**XP_020956533.1 (C-terminal-binding protein 1 isoform X5), Sus scrofa**

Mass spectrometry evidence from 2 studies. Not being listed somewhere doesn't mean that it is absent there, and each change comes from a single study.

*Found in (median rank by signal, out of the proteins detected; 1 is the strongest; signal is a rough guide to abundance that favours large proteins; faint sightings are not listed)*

* muscle satellite cells  no. 1100 of 2700 (1 study)
* skeletal muscle (thigh)  no. 990 of 1700 (1 study)
* skeletal muscle  no. 1200 of 2100 (1 study)
* skeletal muscle (upper arm)  no. 1100 of 1600 (1 study)